# NRP2 – Neuropilin, Macaca mulatta

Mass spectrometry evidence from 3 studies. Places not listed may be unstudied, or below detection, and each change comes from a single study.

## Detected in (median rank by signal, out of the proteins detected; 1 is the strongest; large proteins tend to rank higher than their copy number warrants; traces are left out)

  cerebrospinal fluid  no. 430 of 750 (1 study)
  thyroid gland  no. 1200 of 5000 (1 study)
  hypothalamus  no. 3400 of 6100 (1 study)
  lung  no. 4200 of 6200 (1 study)

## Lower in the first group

  gestation day 110 vs day 85 — albumin-depleted amniotic fluid from pregnant rhesus macaques — 1.8× (n=7)
  gestation day 135 vs day 85 — albumin-depleted amniotic fluid from pregnant rhesus macaques — 2.2× (n=7)